== Palmitate versus vehicle: sphingomyelins in spent medium of human Huh7 cells ==

Huh7 human hepatoma cells were grown for 48 hours in delipidated medium with 100 µM palmitate (saturated 16:0) bound to BSA, or with a BSA-ethanol vehicle. Sphingomyelin species released into the spent medium were measured by targeted LC-MS/MS. Palmitate is the usual substrate of serine palmitoyltransferase, the first step of sphingolipid synthesis.

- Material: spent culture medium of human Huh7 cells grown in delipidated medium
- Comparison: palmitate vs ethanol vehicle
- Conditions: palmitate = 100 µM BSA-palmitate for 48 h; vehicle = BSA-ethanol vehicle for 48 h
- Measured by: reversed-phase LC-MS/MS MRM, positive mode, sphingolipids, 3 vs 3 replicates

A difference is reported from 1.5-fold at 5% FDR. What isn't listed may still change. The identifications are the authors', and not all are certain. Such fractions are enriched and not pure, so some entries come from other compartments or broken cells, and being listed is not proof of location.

Of 22 compounds compared, 1 was higher and 2 lower in “palmitate” than in “vehicle”.

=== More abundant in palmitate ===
molecule,fold,replicates_agreeing
SM 36:1;O2,1.5×,3/3

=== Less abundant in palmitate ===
compound,fold,replicates_agreeing
SM 30:0;O2,2.7×,3/3
SM 32:0;O2,1.9×,3/3

SM 36:1 rose slightly, while the short saturated species SM 30:0 and 32:0 fell. SM 34:0 and 34:1, the species expected to carry a 16:0 chain, did not change significantly. The medium already contains some sphingomyelin of its own, so shifts in the spent medium reflect both release and uptake by the cells.